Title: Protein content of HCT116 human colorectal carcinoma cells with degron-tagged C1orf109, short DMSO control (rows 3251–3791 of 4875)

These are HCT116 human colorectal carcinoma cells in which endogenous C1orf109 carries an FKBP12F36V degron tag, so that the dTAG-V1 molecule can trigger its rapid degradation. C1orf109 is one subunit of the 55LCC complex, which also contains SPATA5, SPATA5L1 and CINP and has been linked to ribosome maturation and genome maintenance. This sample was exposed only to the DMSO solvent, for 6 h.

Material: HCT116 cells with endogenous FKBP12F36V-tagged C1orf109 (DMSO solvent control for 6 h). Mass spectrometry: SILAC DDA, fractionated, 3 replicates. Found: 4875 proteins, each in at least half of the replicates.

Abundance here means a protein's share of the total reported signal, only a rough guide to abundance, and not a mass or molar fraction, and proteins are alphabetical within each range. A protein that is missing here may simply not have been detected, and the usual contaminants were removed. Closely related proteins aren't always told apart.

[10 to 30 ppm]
Gene name	Protein name
AARS2	Alanine--tRNA ligase, mitochondrial
ABCD1	ATP-binding cassette sub-family D member 1
ABHD6	Monoacylglycerol lipase ABHD6
ABI2	Abl interactor 2
ABT1	Activator of basal transcription 1
ACAD10	Acyl-CoA dehydrogenase family member 10
ACP2	Lysosomal acid phosphatase
ACTC1/ACTA1	Actin, alpha cardiac muscle 1
ACTR5	Actin-related protein 5
ADA	Adenosine deaminase
ADAM9	Disintegrin and metalloproteinase domain-containing protein 9
ADO	2-aminoethanethiol dioxygenase
AIDA	Axin interactor, dorsalization-associated protein
ALDH16A1	Aldehyde dehydrogenase family 16 member A1
ALDH5A1	Succinate-semialdehyde dehydrogenase, mitochondrial
ALG1	Chitobiosyldiphosphodolichol beta-mannosyltransferase
AMFR	E3 ubiquitin-protein ligase AMFR
ANAPC1	Anaphase-promoting complex subunit 1
ANK2	Ankyrin-2
ANKLE2	Ankyrin repeat and LEM domain-containing protein 2
ANP32E	Acidic leucine-rich nuclear phosphoprotein 32 family member E
APIP	Methylthioribulose-1-phosphate dehydratase
APOO	MICOS complex subunit MIC26
APPL1	DCC-interacting protein 13-alpha
APTX	Aprataxin
ARFGAP3	ADP-ribosylation factor GTPase-activating protein 3
ARHGAP8	Rho GTPase-activating protein 8
ARHGEF12	Rho guanine nucleotide exchange factor 12
ARK2N	Protein ARK2N
ARMC1	Armadillo repeat-containing protein 1
ARVCF	Splicing regulator ARVCF
ASCC2	Activating signal cointegrator 1 complex subunit 2
ASH2L	Set1/Ash2 histone methyltransferase complex subunit ASH2
ASRGL1	Isoaspartyl peptidase/L-asparaginase
ATAD2	ATPase family AAA domain-containing protein 2
ATP11A	Phospholipid-transporting ATPase IH
ATP1A3	Sodium/potassium-transporting ATPase subunit alpha-3
ATP2C1	Calcium-transporting ATPase type 2C member 1
ATP5MF	ATP synthase F(0) complex subunit f, mitochondrial
ATPAF2	ATP synthase mitochondrial F1 complex assembly factor 2
ATRIP	ATR-interacting protein
B4GALT5	Beta-1,4-galactosyltransferase 5
BICD1	Protein bicaudal D homolog 1
BOLA3	BolA-like protein 3
BRK1	Protein BRICK1
BSDC1	BSD domain-containing protein 1
C11orf68	UPF0696 protein C11orf68
C2orf49	Ashwin
C5orf24	UPF0461 protein C5orf24
C6orf132	Uncharacterized protein C6orf132
C9orf78	Splicing factor C9orf78
CADM4	Cell adhesion molecule 4
CALCOCO2	Calcium-binding and coiled-coil domain-containing protein 2
CAMSAP2	Calmodulin-regulated spectrin-associated protein 2
CAMSAP3	Calmodulin-regulated spectrin-associated protein 3
CARMIL2	Capping protein, Arp2/3 and myosin-I linker protein 2
CARS	
CASP3	Caspase-3
CASP8	Caspase-8
CAV2	Caveolin-2
CBL	E3 ubiquitin-protein ligase CBL
CBR4	3-oxoacyl-[acyl-carrier-protein] reductase
CCDC134	Coiled-coil domain-containing protein 134
CCDC43	Coiled-coil domain-containing protein 43
CCDC9	Coiled-coil domain-containing protein 9
CCDC90B	Coiled-coil domain-containing protein 90B, mitochondrial
CCNH	Cyclin-H
CCNL1	Cyclin-L1
CD47	Leukocyte surface antigen CD47
CD55	Complement decay-accelerating factor
CD99	CD99 antigen
CDC37L1	Hsp90 co-chaperone Cdc37-like 1
CDC40	Pre-mRNA-processing factor 17
CDC42EP4	Cdc42 effector protein 4
CDK2AP1/CDK2AP2	Cyclin-dependent kinase 2-associated protein 1
CDK5RAP1	Mitochondrial tRNA methylthiotransferase CDK5RAP1
CDK7	Cyclin-dependent kinase 7
CDKN2AIPNL	CDKN2AIP N-terminal-like protein
CDS2	Phosphatidate cytidylyltransferase 2
CENPF	Centromere protein F
CENPV	Centromere protein V
CEP131	Centrosomal protein of 131 kDa
CEP170	Centrosomal protein of 170 kDa
CEPT1	Choline/ethanolaminephosphotransferase 1
CERS6	Ceramide synthase 6
CERT1	Ceramide transfer protein
CFDP1	Craniofacial development protein 1
CHCHD1	Small ribosomal subunit protein mS37
CHCHD2/CHCHD2P9	Coiled-coil-helix-coiled-coil-helix domain-containing protein 2
CHMP2A	Charged multivesicular body protein 2a
CHMP6	Charged multivesicular body protein 6
CHPF	Chondroitin sulfate synthase 2
CHUK	Inhibitor of nuclear factor kappa-B kinase subunit alpha
CLDN3	Claudin-3
CLPTM1L	Lipid scramblase CLPTM1L
CMC2	COX assembly mitochondrial protein 2 homolog
CNOT10	CCR4-NOT transcription complex subunit 10
CNOT3	CCR4-NOT transcription complex subunit 3
COA6	Cytochrome c oxidase assembly factor 6 homolog
COG4	Conserved oligomeric Golgi complex subunit 4
COG6	Conserved oligomeric Golgi complex subunit 6
COG7	Conserved oligomeric Golgi complex subunit 7
COG8	Conserved oligomeric Golgi complex subunit 8
COQ5	2-methoxy-6-polyprenyl-1,4-benzoquinol methylase, mitochondrial
COQ9	Ubiquinone biosynthesis protein COQ9, mitochondrial
COX7A2L	Cytochrome c oxidase subunit 7A2-like, mitochondrial
CPPED1	Serine/threonine-protein phosphatase CPPED1
CSK	Tyrosine-protein kinase CSK
CSNK1G3	Casein kinase I isoform gamma-3
CTCF	Transcriptional repressor CTCF
CTTNBP2NL	CTTNBP2 N-terminal-like protein
CTU2	Cytoplasmic tRNA 2-thiolation protein 2
CUSTOS	Protein CUSTOS
CWC15	Spliceosome-associated protein CWC15 homolog
CWC27	Spliceosome-associated protein CWC27 homolog
CYB5R2	NADH-cytochrome b5 reductase 2
CYBA	Cytochrome b-245 light chain
CYFIP2	Cytoplasmic FMR1-interacting protein 2
CYP2S1	Cytochrome P450 2S1
CZIB	CXXC motif containing zinc binding protein
DBR1	Lariat debranching enzyme
DCTD	Deoxycytidylate deaminase
DCTN4	Dynactin subunit 4
DCUN1D3	DCN1-like protein 3
DCUN1D5	DCN1-like protein 5
DDA1	DET1- and DDB1-associated protein 1
DDAH1	N(G),N(G)-dimethylarginine dimethylaminohydrolase 1
DDR1	Epithelial discoidin domain-containing receptor 1
DDX50	ATP-dependent RNA helicase DDX50
DERA	Deoxyribose-phosphate aldolase
DHRS1	Dehydrogenase/reductase SDR family member 1
DHX8	ATP-dependent RNA helicase DHX8
DICER1	Endoribonuclease Dicer
DIP2B	Disco-interacting protein 2 homolog B
DLGAP4	Disks large-associated protein 4
DNAJA4	DnaJ homolog subfamily A member 4
DNAJC16	DnaJ homolog subfamily C member 16
DNAJC2	DnaJ homolog subfamily C member 2
DOHH	Deoxyhypusine hydroxylase
DPCD	Protein DPCD
DR1	Protein Dr1
DRG2	Developmentally-regulated GTP-binding protein 2
DSC2	Desmocollin-2
DUS2	tRNA-dihydrouridine(20) synthase [NAD(P)+]-like
DUSP12	Dual specificity protein phosphatase 12
DUSP23	Dual specificity protein phosphatase 23
DUSP3	Dual specificity protein phosphatase 3
DVL2	Segment polarity protein dishevelled homolog DVL-2
EBP	3-beta-hydroxysteroid-Delta(8),Delta(7)-isomerase
ECSIT	Evolutionarily conserved signaling intermediate in Toll pathway, mitochondrial
EFL1	Elongation factor-like GTPase 1
EHD2	EH domain-containing protein 2
EI24	Etoposide-induced protein 2.4 homolog
EIF2AK4	eIF-2-alpha kinase GCN2
EIF2B5	Translation initiation factor eIF2B subunit epsilon
EIF4EBP1	Eukaryotic translation initiation factor 4E-binding protein 1
EIPR1	EARP and GARP complex-interacting protein 1
ELOA	Elongin-A
ELOVL1	Very long chain fatty acid elongase 1
EMC8	ER membrane protein complex subunit 8
EML3	Echinoderm microtubule-associated protein-like 3
EREG	Proepiregulin
ERGIC2	Endoplasmic reticulum-Golgi intermediate compartment protein 2
ERI1	3'-5' exoribonuclease 1
ERICH5	Glutamate-rich protein 5
ERLEC1	Endoplasmic reticulum lectin 1
ETNK1	Ethanolamine kinase 1
EXOC2	Exocyst complex component 2
EXOC6B	Exocyst complex component 6B
EXOSC1	Exosome complex component CSL4
EXOSC2	Exosome complex component RRP4
FAF1	FAS-associated factor 1
FAM107B	Protein FAM107B
FAM32A	Protein FAM32A
FAS	Tumor necrosis factor receptor superfamily member 6
FAU	Ubiquitin-like FUBI-ribosomal protein eS30 fusion protein
FBXL18	F-box/LRR-repeat protein 18
FER	Tyrosine-protein kinase Fer
FHOD1	FH1/FH2 domain-containing protein 1
FIS1	Mitochondrial fission 1 protein
FKBP10	Peptidyl-prolyl cis-trans isomerase FKBP10
FMNL2	Formin-like protein 2
FNBP1L	Formin-binding protein 1-like
FNDC3B	Fibronectin type III domain-containing protein 3B
FNTA	Protein farnesyltransferase/geranylgeranyltransferase type-1 subunit alpha
FOSL1	Fos-related antigen 1
FRG1	Protein FRG1
FRYL	Protein furry homolog-like
FZD6	Frizzled-6
GALNT2	Polypeptide N-acetylgalactosaminyltransferase 2
GALNT7	N-acetylgalactosaminyltransferase 7
GATB	Glutamyl-tRNA(Gln) amidotransferase subunit B, mitochondrial
GCC2	GRIP and coiled-coil domain-containing protein 2
GCDH	Glutaryl-CoA dehydrogenase, mitochondrial
GDPGP1	GDP-D-glucose phosphorylase 1
GET4	Golgi to ER traffic protein 4 homolog
GHITM	Growth hormone-inducible transmembrane protein
GLA	Alpha-galactosidase A
GLYR1	Cytokine-like nuclear factor N-PAC
GMPR	GMP reductase 1
GNAI1	Guanine nucleotide-binding protein G(i) subunit alpha-1
GNE	Bifunctional UDP-N-acetylglucosamine 2-epimerase/N-acetylmannosamine kinase
GNPNAT1	Glucosamine 6-phosphate N-acetyltransferase
GOLGA7	Golgin subfamily A member 7
GPATCH4	G patch domain-containing protein 4
GRPEL2	GrpE protein homolog 2, mitochondrial
GSK3B	Glycogen synthase kinase-3 beta
GTF2A2	Transcription initiation factor IIA subunit 2
GTF2H1	General transcription factor IIH subunit 1
GTF3C3	General transcription factor 3C polypeptide 3
GTPBP1	GTP-binding protein 1
GUK1	Guanylate kinase
GYS1	Glycogen [starch] synthase, muscle
H0YC42	Tumor protein D52
HACD2	Very-long-chain (3R)-3-hydroxyacyl-CoA dehydratase 2
HEATR3	HEAT repeat-containing protein 3
HEATR6	HEAT repeat-containing protein 6
HERC4	Probable E3 ubiquitin-protein ligase HERC4
HID1	Protein HID1
HINT3	Adenosine 5'-monophosphoramidase HINT3
HMGN5	High mobility group nucleosome-binding domain-containing protein 5
HOOK2	Protein Hook homolog 2
HPS6	BLOC-2 complex member HPS6
HRAS	GTPase HRas
HSD17B7	3-keto-steroid reductase/17-beta-hydroxysteroid dehydrogenase 7
IER3IP1	Immediate early response 3-interacting protein 1
IGSF8	Immunoglobulin superfamily member 8
INIP	SOSS complex subunit C
INPP5F	Phosphatidylinositide phosphatase SAC2
INPPL1	Phosphatidylinositol 3,4,5-trisphosphate 5-phosphatase 2
INTS14	Integrator complex subunit 14
INTS7	Integrator complex subunit 7
INTS9	Integrator complex subunit 9
IPO11	Importin-11
IPO8	Importin-8
IRF2BP2	Interferon regulatory factor 2-binding protein 2
ISCA2	Iron-sulfur cluster assembly 2 homolog, mitochondrial
KDELR1	ER lumen protein-retaining receptor 1
KHDC4	KH homology domain-containing protein 4
KIF13B	Kinesin-like protein KIF13B
KIF1C	Kinesin-like protein KIF1C
KIN	DNA/RNA-binding protein KIN17
KNOP1	Lysine-rich nucleolar protein 1
LAMC1	Laminin subunit gamma-1
LCLAT1	Lysocardiolipin acyltransferase 1
LGALSL	Galectin-related protein
LIG1	DNA ligase 1
LIMD1	LIM domain-containing protein 1
LIMS1	LIM and senescent cell antigen-like-containing domain protein 1
LNPEP	Leucyl-cystinyl aminopeptidase
LRCH4	Leucine-rich repeat and calponin homology domain-containing protein 4
LSM14B	Protein LSM14 homolog B
LZIC	Protein LZIC
MAFF	Transcription factor MafF
MALSU1	Mitochondrial assembly of ribosomal large subunit protein 1
MALT1	Mucosa-associated lymphoid tissue lymphoma translocation protein 1
MAOA	Amine oxidase [flavin-containing] A
MAP1LC3B/MAP1LC3B2/MAP1LC3A	Microtubule-associated protein 1 light chain 3 beta
MAPKAPK3	MAP kinase-activated protein kinase 3
MARCHF5	E3 ubiquitin-protein ligase MARCHF5
MED10	Mediator of RNA polymerase II transcription subunit 10
MED13L	Mediator of RNA polymerase II transcription subunit 13-like
MED18	Mediator of RNA polymerase II transcription subunit 18
MED23	Mediator of RNA polymerase II transcription subunit 23
MED27	Mediator of RNA polymerase II transcription subunit 27
MED28	Mediator of RNA polymerase II transcription subunit 28
MED6	Mediator of RNA polymerase II transcription subunit 6
METTL13	eEF1A lysine and N-terminal methyltransferase
METTL16	RNA N(6)-adenosine-methyltransferase METTL16
MIX23	Protein MIX23
MLYCD	Malonyl-CoA decarboxylase, mitochondrial
MMAB	Corrinoid adenosyltransferase MMAB
MMTAG2	Multiple myeloma tumor-associated protein 2
MNAT1	CDK-activating kinase assembly factor MAT1
MOB1B/MOB1A	MOB kinase activator 1B
MON2	Protein MON2 homolog
MORF4L1	Mortality factor 4-like protein 1
MPHOSPH8	M-phase phosphoprotein 8
MPZL1	Myelin protein zero-like protein 1
MRPS14	Small ribosomal subunit protein uS14m
MRPS15	Small ribosomal subunit protein uS15m
MRTFB	Myocardin-related transcription factor B
MST1R	Macrophage-stimulating protein receptor
MSX2	Homeobox protein MSX-2
MT-ND1	NADH-ubiquinone oxidoreductase chain 1
MTARC1	Mitochondrial amidoxime-reducing component 1
MTO1	5-taurinomethyluridine-[tRNA] synthase subunit MTO1, mitochondrial
MTPN	Myotrophin
MTX3	Metaxin-3
MXRA7	Matrix-remodeling-associated protein 7
MYADM	Myeloid-associated differentiation marker
MYO9B	Unconventional myosin-IXb
NACC1	Nucleus accumbens-associated protein 1
NADK2	NAD kinase 2, mitochondrial
NAGK	N-acetyl-D-glucosamine kinase
NCAPG	Condensin complex subunit 3
NCBP3	Nuclear cap-binding protein subunit 3
NCK1	SH2/SH3 adapter protein NCK1
NDC1	Nucleoporin NDC1
NDUFA3	NADH dehydrogenase [ubiquinone] 1 alpha subcomplex subunit 3
NDUFAF3	NADH dehydrogenase [ubiquinone] 1 alpha subcomplex assembly factor 3
NDUFB8	NADH dehydrogenase [ubiquinone] 1 beta subcomplex subunit 8, mitochondrial
NEPRO	Nucleolus and neural progenitor protein
NFYB	Nuclear transcription factor Y subunit beta
NFYC	Nuclear transcription factor Y subunit gamma
NGRN	Neugrin
NHSL1	NHS-like protein 1
NIPBL	Nipped-B-like protein
NOA1	Nitric oxide-associated protein 1
NOL3	Nucleolar protein 3
NOL8	Nucleolar protein 8
NOL9	Polynucleotide 5'-hydroxyl-kinase NOL9
NOMO1	BOS complex subunit NOMO1
NQO2	Ribosyldihydronicotinamide dehydrogenase [quinone]
NR2F2/NR2F1	COUP transcription factor 2
NSUN4	5-cytosine rRNA methyltransferase NSUN4
NUDCD3	NudC domain-containing protein 3
NUMB	Protein numb homolog
OAS3	2'-5'-oligoadenylate synthase 3
OPTN	Optineurin
OS9	Protein OS-9
OSBPL10	Oxysterol-binding protein-related protein 10
OTUD4	OTU domain-containing protein 4
OXLD1	Oxidoreductase-like domain-containing protein 1
P4HA2	Prolyl 4-hydroxylase subunit alpha-2
PALD1	Paladin
PARS2	Probable proline--tRNA ligase, mitochondrial
PAWR	PRKC apoptosis WT1 regulator protein
PCCA	Propionyl-CoA carboxylase alpha chain, mitochondrial
PCDH1	Protocadherin-1
PCID2	PCI domain-containing protein 2
PCNT	Pericentrin
PDCD2L	Programmed cell death protein 2-like
PDE5A	cGMP-specific 3',5'-cyclic phosphodiesterase
PDLIM2	PDZ and LIM domain protein 2
PEF1	Peflin
PHACTR4	Phosphatase and actin regulator 4
PHKA1	Phosphorylase b kinase regulatory subunit alpha, skeletal muscle isoform
PIGK	GPI-anchor transamidase
PIGS	GPI-anchor transamidase component PIGS
PIGT	GPI-anchor transamidase component PIGT
PIH1D1	PIH1 domain-containing protein 1
PIN4	Peptidyl-prolyl cis-trans isomerase NIMA-interacting 4
PLCD1	1-phosphatidylinositol 4,5-bisphosphate phosphodiesterase delta-1
PLD2	Phospholipase D2
PLK1	Serine/threonine-protein kinase PLK1
PM20D2	Xaa-Arg dipeptidase
PNPLA2	Patatin-like phospholipase domain-containing protein 2
POLE3	DNA polymerase epsilon subunit 3
POLG	DNA polymerase subunit gamma-1
POLG2	DNA polymerase subunit gamma-2
POLR1D	DNA-directed RNA polymerases I and III subunit RPAC2
POLR2J/POLR2J3/POLR2J2	DNA-directed RNA polymerase II subunit RPB11-a
POLR3B	DNA-directed RNA polymerase III subunit RPC2
POM121	Nuclear envelope pore membrane protein POM 121
POU2F1	POU domain, class 2, transcription factor 1
PPHLN1	Periphilin-1
PPOX	Protoporphyrinogen oxidase
PPP1R12C	Protein phosphatase 1 regulatory subunit 12C
PPP1R14B	Protein phosphatase 1 regulatory subunit 14B
PPP4C	Serine/threonine-protein phosphatase 4 catalytic subunit
PPP6R1	Serine/threonine-protein phosphatase 6 regulatory subunit 1
PRAG1	Inactive tyrosine-protein kinase PRAG1
PRC1	Protein regulator of cytokinesis 1
PRDM10	PR domain zinc finger protein 10
PREB	Guanine nucleotide-exchange factor SEC12
PREPL	Prolyl endopeptidase-like
PRIM2	DNA primase large subunit
PRKAG1	5'-AMP-activated protein kinase subunit gamma-1
PRKCI	Protein kinase C iota type
PRPF38A	Pre-mRNA-splicing factor 38A
PRX	Periaxin
PRXL2B	Prostamide/prostaglandin F synthase
PTAR1	Protein prenyltransferase alpha subunit repeat-containing protein 1
PTGR2	Prostaglandin reductase 2
PTTG2/PTTG1	Securin-2
PURB	Transcriptional regulator protein Pur-beta
PYCR3	Pyrroline-5-carboxylate reductase 3
QRICH1	Transcriptional regulator QRICH1
QRSL1	Glutamyl-tRNA(Gln) amidotransferase subunit A, mitochondrial
RAB25	Ras-related protein Rab-25
RAB3D	Ras-related protein Rab-3D
RAB8B	Ras-related protein Rab-8B
RABGAP1	Rab GTPase-activating protein 1
RABGGTB	Geranylgeranyl transferase type-2 subunit beta
RANBP10	Ran-binding protein 10
RBBP5	Retinoblastoma-binding protein 5
RBIS	Ribosomal biogenesis factor
RBM47	RNA-binding protein 47
RBM7	RNA-binding protein 7
RBMXL1	RNA binding motif protein, X-linked-like-1
RELCH	RAB11-binding protein RELCH
RHEB	GTP-binding protein Rheb
RHOC	Rho-related GTP-binding protein RhoC
RHPN2	Rhophilin-2
RIC8A	Chaperone Ric-8A
RICTOR	Rapamycin-insensitive companion of mTOR
RIN1	Ras and Rab interactor 1
RNF2	E3 ubiquitin-protein ligase RING2
RP2	Protein XRP2
RPP14	Ribonuclease P protein subunit p14
RPP25L	Ribonuclease P protein subunit p25-like protein
RPP38	Ribonuclease P protein subunit p38
RPP40	Ribonuclease P protein subunit p40
RPTOR	Regulatory-associated protein of mTOR
RRP36	Ribosomal RNA processing protein 36 homolog
RRP8	Ribosomal RNA-processing protein 8
S100A16	Protein S100-A16
SAMD4B	Protein Smaug homolog 2
SAP130	Histone deacetylase complex subunit SAP130
SBF1	Myotubularin-related protein 5
SCRN2	Secernin-2
SEC14L2	SEC14-like protein 2
SEC24D	Protein transport protein Sec24D
SELENOI	Ethanolaminephosphotransferase 1
SERF2	Small EDRK-rich factor 2
SF3B5	Splicing factor 3B subunit 5
SFSWAP	Splicing factor, suppressor of white-apricot homolog
SGF29	SAGA-associated factor 29
SHFL	Shiftless antiviral inhibitor of ribosomal frameshifting protein
SHOC2	Leucine-rich repeat protein SHOC-2
SHPK	Sedoheptulokinase
SHROOM2	Protein Shroom2
SIAE	Sialate O-acetylesterase
SIL1	Nucleotide exchange factor SIL1
SIPA1L1	Signal-induced proliferation-associated 1-like protein 1
SIRT3	NAD-dependent protein deacetylase sirtuin-3, mitochondrial
SLC25A19	Mitochondrial thiamine pyrophosphate carrier
SLC30A1	Proton-coupled zinc antiporter SLC30A1
SLC35A4	SLC35A4 upstream open reading frame protein
SLC39A11	Zinc transporter ZIP11
SLC4A7	Sodium bicarbonate cotransporter 3
SLC6A6	Sodium- and chloride-dependent taurine transporter
SLC7A1	High affinity cationic amino acid transporter 1
SLX9	Ribosome biogenesis protein SLX9 homolog
SMARCAD1	SWI/SNF-related matrix-associated actin-dependent regulator of chromatin subfamily A containing DEAD/H box 1
SMYD5	Protein-lysine N-trimethyltransferase SMYD5
SNAPIN	SNARE-associated protein Snapin
SNIP1	Smad nuclear-interacting protein 1
SNRPD1	Small nuclear ribonucleoprotein Sm D1
SNX27	Sorting nexin-27
SPG7	Mitochondrial inner membrane m-AAA protease component paraplegin
SPOUT1	28S rRNA (uridine-N(3))-methyltransferase
SPRYD7	SPRY domain-containing protein 7
SRFBP1	Serum response factor-binding protein 1
SRGAP1	SLIT-ROBO Rho GTPase-activating protein 1
SRP19	Signal recognition particle 19 kDa protein
SRPK2	SRSF protein kinase 2
SSH3	Protein phosphatase Slingshot homolog 3
STAU2	Double-stranded RNA-binding protein Staufen homolog 2
STIM2	Stromal interaction molecule 2
STK26	Serine/threonine-protein kinase 26
STX10	Syntaxin-10
STX4	Syntaxin-4
STX6	Syntaxin-6
SUGP1	SURP and G-patch domain-containing protein 1
SUPT4H1	Transcription elongation factor SPT4
SWAP70	Switch-associated protein 70
SYNE2	Nesprin-2
SYNJ2BP-COX16	Cytochrome c oxidase assembly protein COX16 homolog, mitochondrial
TAF6	Transcription initiation factor TFIID subunit 6
TAMM41	Phosphatidate cytidylyltransferase, mitochondrial
TAOK1	Serine/threonine-protein kinase TAO1
TATDN1	Deoxyribonuclease TATDN1
TBC1D5	TBC1 domain family member 5
TCF7L2	Transcription factor 7-like 2
TDP2	Tyrosyl-DNA phosphodiesterase 2
TENT4B	Terminal nucleotidyltransferase 4B
TFCP2	Alpha-globin transcription factor CP2
TGOLN2	Trans-Golgi network integral membrane protein 2
THOC3	THO complex subunit 3
TIMM17A	Mitochondrial import inner membrane translocase subunit Tim17-A
TIMM21	Mitochondrial import inner membrane translocase subunit Tim21
TK1	Thymidine kinase, cytosolic
TM7SF2	Delta(14)-sterol reductase TM7SF2
TMBIM6	Bax inhibitor 1
TMEM245	Transmembrane protein 245
TMEM258	Dolichyl-diphosphooligosaccharide--protein glycosyltransferase subunit TMEM258
TMEM65	Transmembrane protein 65
TMEM97	Sigma intracellular receptor 2
TMEM9B	Transmembrane protein 9B
TNFAIP2	Tumor necrosis factor alpha-induced protein 2
TNFRSF10A	Tumor necrosis factor receptor superfamily member 10A
TNFRSF10B	Tumor necrosis factor receptor superfamily member 10B
TNPO2	Transportin-2
TOM1L2	TOM1-like protein 2
TOMM6	Mitochondrial import receptor subunit TOM6 homolog
TONSL	Tonsoku-like protein
TPBG	Trophoblast glycoprotein
TPD52L1	Tumor protein D53
TRADD	Tumor necrosis factor receptor type 1-associated DEATH domain protein
TRAM1	Translocating chain-associated membrane protein 1
TRIM2	Tripartite motif-containing protein 2
TRIM21	E3 ubiquitin-protein ligase TRIM21
TRIM32	E3 ubiquitin-protein ligase TRIM32
TRMT61A	tRNA (adenine(58)-N(1))-methyltransferase catalytic subunit TRMT61A
TSEN34	tRNA-splicing endonuclease subunit Sen34
TSPYL1	Testis-specific Y-encoded-like protein 1
TSSC4	U5 small nuclear ribonucleoprotein TSSC4
TUT7	Terminal uridylyltransferase 7
TXNRD2	Thioredoxin reductase 2, mitochondrial
TYSND1	Peroxisomal leader peptide-processing protease
UBE2R2	Ubiquitin-conjugating enzyme E2 R2
UBE2S	Ubiquitin-conjugating enzyme E2 S
UBE4B	Ubiquitin conjugation factor E4 B
UBR1	E3 ubiquitin-protein ligase UBR1
UBR2	E3 ubiquitin-protein ligase UBR2
UBXN6	UBX domain-containing protein 6
UPF3B	Regulator of nonsense transcripts 3B
URI1	Unconventional prefoldin RPB5 interactor 1
USP36	Ubiquitin carboxyl-terminal hydrolase 36
UTP23	rRNA-processing protein UTP23 homolog
VAC14	Protein VAC14 homolog
VIPAS39	Spermatogenesis-defective protein 39 homolog
VPS16	Vacuolar protein sorting-associated protein 16 homolog
VPS33A	Vacuolar protein sorting-associated protein 33A
VPS45	Vacuolar protein sorting-associated protein 45
VRK2	Serine/threonine-protein kinase VRK2
VTI1B	Vesicle transport through interaction with t-SNAREs homolog 1B
WBP4	WW domain-binding protein 4
WDHD1	WD repeat and HMG-box DNA-binding protein 1
WDR11	WD repeat-containing protein 11
WDR37	WD repeat-containing protein 37
WDR48	WD repeat-containing protein 48
WDR5	WD repeat-containing protein 5
WDR6	tRNA (34-2'-O)-methyltransferase regulator WDR6
WDR81	WD repeat-containing protein 81
WIZ	WIZ zinc finger
YIF1B	Protein YIF1B
YIPF6	Protein YIPF6
YTHDC2	3'-5' RNA helicase YTHDC2
YTHDF1	YTH domain-containing family protein 1
ZC2HC1A	Zinc finger C2HC domain-containing protein 1A
ZC3HC1	Zinc finger C3HC-type protein 1
ZCCHC8	Zinc finger CCHC domain-containing protein 8
ZDHHC5	Palmitoyltransferase ZDHHC5
ZFC3H1	Zinc finger C3H1 domain-containing protein
ZMYM4	Zinc finger MYM-type protein 4
ZMYND8	MYND-type zinc finger-containing chromatin reader ZMYND8
ZNF598	E3 ubiquitin-protein ligase ZNF598
ZNRD2	Protein ZNRD2